# Pseudomonas aeruginosa dnr Transcriptional regulator Dnr

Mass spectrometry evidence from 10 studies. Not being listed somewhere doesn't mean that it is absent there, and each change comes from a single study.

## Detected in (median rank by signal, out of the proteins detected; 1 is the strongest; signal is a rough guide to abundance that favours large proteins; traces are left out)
cultured cells (Pseudomonas aeruginosa with Pseudomonas phage WCHPA-P1): #1100 of 3400 (1 study)
cultured cells: #1300 of 3100 (8 studies, middle half 1200 to 1500)
cultured cells (Pseudomonas aeruginosa with Pseudomonas phage phiKZ): #1900 of 3300 (1 study)

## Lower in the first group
piperacillin (4 h) vs untreated 4 h control [Pseudomonas aeruginosa clinical isolate LESB58 grown in cation-adjusted Mueller-Hinton broth]: 3.1x (n=4)